Title: LENG8 – Leukocyte receptor cluster member 8, Chlorocebus sabaeus

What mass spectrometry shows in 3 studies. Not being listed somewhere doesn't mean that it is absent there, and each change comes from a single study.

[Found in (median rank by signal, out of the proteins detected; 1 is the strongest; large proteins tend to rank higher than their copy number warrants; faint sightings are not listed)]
Vero E6 cells	rank 3300 of 5100 (2 studies, 2800 to 3800)
Vero E6 cells (Chlorocebus sabaeus with Severe acute respiratory syndrome coronavirus 2)	rank 3500 of 5200 (2 studies, 3000 to 4000)
COS-7 cells	rank 5200 of 7900 (1 study)